# Plppr1, Phospholipid phosphatase-related protein type 1, Mus musculus

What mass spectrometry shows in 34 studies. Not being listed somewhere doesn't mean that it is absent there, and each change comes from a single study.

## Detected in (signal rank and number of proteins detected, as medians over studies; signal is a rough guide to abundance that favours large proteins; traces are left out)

- femur: no. 580 of 6200 (1 study)
- pelvis: no. 690 of 6100 (1 study)
- forearm bone: no. 790 of 6400 (1 study)
- cortical neurons: no. 1400 of 6000 (5 studies, 950 to 3700)
- primary neurons: no. 1900 of 9200 (1 study)
- hypothalamus: no. 2600 of 6700 (4 studies, 1800 to 3100)
- nucleus accumbens: no. 2400 of 5400 (1 study)
- hippocampal neurons: no. 3300 of 7300 (2 studies, 2900 to 3700)
- brain: no. 3200 of 6200 (10 studies, middle half 1800 to 3800)
- hippocampus: no. 3300 of 6600 (5 studies, 1800 to 4200)
- cultured hippocampal neurons: no. 2800 of 4400 (1 study)
- striatum: no. 3800 of 7800 (3 studies, 2200 to 5100)
- cerebral cortex: no. 4200 of 7000 (3 studies, 2900 to 4900)

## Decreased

- 4 weeks vs 1 week of age, in brain of C57BL/6J mice: 3.6× (n=9)